== Tc00.1047053506411.10, Thimet oligopeptidase, putative, Trypanosoma cruzi [Q4CVA3] ==

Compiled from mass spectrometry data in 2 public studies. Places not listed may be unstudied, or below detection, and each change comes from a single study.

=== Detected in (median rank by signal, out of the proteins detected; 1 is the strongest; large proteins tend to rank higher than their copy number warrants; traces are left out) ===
epimastigotes — rank 170 of 7500 (1 study)
amastigotes — rank 170 of 4700 (1 study)
trypomastigotes — rank 230 of 3400 (1 study)
cultured cells — rank 760 of 1900 (1 study)